Title: Rpl7a, Large ribosomal subunit protein eL8 in Rattus norvegicus

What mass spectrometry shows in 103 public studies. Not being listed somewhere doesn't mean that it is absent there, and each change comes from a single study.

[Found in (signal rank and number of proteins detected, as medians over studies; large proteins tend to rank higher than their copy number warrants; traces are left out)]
  submandibular gland	#89 of 4700 (1 study)
  INS-1 cells	#110 of 5000 (1 study)
  atrial cardiomyocytes	#110 of 4400 (1 study)
  cultured neuronal cells	#150 of 6300 (1 study)
  lung	#190 of 5100 (3 studies, 130 to 280)
  INS-1 832/13 cells	#160 of 3200 (1 study)
  cardiac fibroblasts	#150 of 2800 (1 study)
  NR8383 cells	#180 of 3700 (2 studies, 110 to 250)
  kidney tubules	#230 of 5900 (1 study)
  testis	#170 of 3000 (4 studies, 100 to 220)
  spleen	#160 of 2600 (1 study)
  RCS cells	#200 of 3400 (1 study)
  glomerulus	#270 of 6200 (1 study)
  cortical neurons	#240 of 4700 (1 study)
  ovary	#180 of 2400 (1 study)
  prostate	#230 of 3900 (1 study)
  PC12 cells	#240 of 3600 (3 studies, 230 to 390)
  thymus	#260 of 3800 (1 study)
  liver	#260 of 3300 (11 studies, middle half 170 to 370)
  skeletal muscle	#240 of 2600 (2 studies, 200 to 270)
  astrocytes	#220 of 2200 (2 studies, 99 to 340)
  right atrium	#360 of 5700 (1 study)
  left atrium	#390 of 5600 (1 study)
  cardiomyocytes	#310 of 3500 (4 studies, 120 to 470)
  periodontal ligament	#130 of 600 (1 study)
  kidney	#290 of 2900 (5 studies, 180 to 370)
  primary hepatocytes	#260 of 2200 (1 study)
  biotube graft	#230 of 1600 (1 study)
  cardiomyocyte-neuron co-culture	#290 of 2500 (1 study)
  oligodendrocyte precursor cells	#340 of 3400 (1 study)
  bone marrow mesenchymal stromal cells	#510 of 7300 (1 study)
  left ventricle	#440 of 5400 (1 study)
  frontal cortex	#510 of 5800 (2 studies, 450 to 580)
  blood	#260 of 1400 (1 study)
  NR8383 macrophages	#260 of 1300 (1 study)
  right ventricle	#440 of 3200 (2 studies, 420 to 460)
  heart ventricle	#360 of 2100 (1 study)
  cerebellar white matter	#580 of 4900 (1 study)
  lateral septum	#520 of 3800 (1 study)
  cerebellum molecular layer	#600 of 5100 (1 study)
  ependymal cells	#300 of 1100 (1 study)
  muscle	#350 of 1400 (1 study)
  brain	#500 of 2800 (7 studies, 270 to 700)
  bronchoalveolar lavage fluid	#340 of 1100 (1 study)
  C6 cells	#350 of 1100 (2 studies, 260 to 450)
  medial amygdala	#760 of 4500 (1 study)
  heart	#510 of 2100 (12 studies, middle half 420 to 630)
  hippocampus	#820 of 4600 (8 studies, middle half 680 to 960)
  cochlea	#550 of 2000 (1 study)
  heart left ventricle	#730 of 3400 (3 studies, 510 to 1500)
  neocortex	#760 of 3300 (1 study)
  trigeminal ganglion	#930 of 4800 (1 study)
  colon	#580 of 1800 (1 study)
  tibialis anterior muscle	#400 of 640 (1 study)
  spinal cord	#1300 of 5500 (4 studies, 500 to 2500)
  nucleus accumbens	#1400 of 5900 (2 studies, 800 to 2000)
  medial prefrontal cortex	#1400 of 4500 (1 study)
  visual cortex	#910 of 1900 (1 study)
  INS-1E cells	#1700 of 6300 (2 studies, 120 to 3300)
  spermatids	#2200 of 4200 (1 study)
  Sertoli cells	#2300 of 4400 (1 study)
  spermatocytes	#2400 of 4300 (1 study)

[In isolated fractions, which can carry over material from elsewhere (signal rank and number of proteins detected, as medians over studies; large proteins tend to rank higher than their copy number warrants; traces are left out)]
  spermatids, manchette	#110 of 1700 (1 study)
  forebrain, nucleus	#98 of 850 (1 study)
  brain, synaptic vesicles	#240 of 3200 (1 study)
  right ventricle, mitochondria	#280 of 2500 (1 study)
  cultured neuronal cells, culture medium	#380 of 2900 (1 study)
  BxPC-3 cells, extracellular vesicles (Homo sapiens with Rattus norvegicus)	#240 of 960 (1 study)
  cardiomyocytes, membranes and myofilaments	#320 of 1500 (1 study)
  PC12 cells, culture medium	#330 of 1600 (2 studies, 300 to 360)
  frontal cortex, synaptosomes	#680 of 6700 (1 study)
  hippocampus, synaptosomes	#390 of 2100 (1 study)
  cultured neurons, membranes	#510 of 2300 (1 study)
  striatum, membranes	#610 of 2400 (1 study)
  hippocampus, synaptoneurosomes	#1100 of 3800 (1 study)
  INS-1E cells, nucleus	#2200 of 9300 (1 study)

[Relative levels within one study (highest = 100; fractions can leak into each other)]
  liver 100, spleen 51, skeletal muscle 47, kidney 46, down to brain 25
  liver 100, testis 67, kidney 62, brain 42
  fractions of INS-1E cells: nucleus 100, whole 48, membranes 3

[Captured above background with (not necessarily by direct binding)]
  PDE3A1-mCherry pull-down vs mCherry alone — RFP-Trap pull-downs from neonatal rat ventricular myocytes — 3.7-fold (n=3)
  PDE3A2-mCherry pull-down vs mCherry alone — RFP-Trap pull-downs from neonatal rat ventricular myocytes — 2.2-fold (n=3)

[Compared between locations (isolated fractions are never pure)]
  brain vs liver — Rattus norvegicus — 2.2-fold lower (n=3)
  defect callus with scaffold vs contralateral bone, diabetic rats, 21 days — femoral bone tissue of rats — 1.3-fold higher (n=4)
  membrane fraction vs total lysate — Rattus norvegicus INS-1E cells — 21-fold lower (n=3)
  nucleus vs total lysate — Rattus norvegicus INS-1E cells — 1.9-fold higher (n=3)
  kidney vs liver — Rattus norvegicus — 1.6-fold lower (n=3)
  liver vs brain — Rattus norvegicus — 3.8-fold higher (n=8, technical repeats)
  skeletal muscle vs liver, both fresh frozen — Rattus norvegicus — 3.3-fold lower (n=4)
  testis vs liver, both fresh frozen — Rattus norvegicus — 2-fold lower (n=4)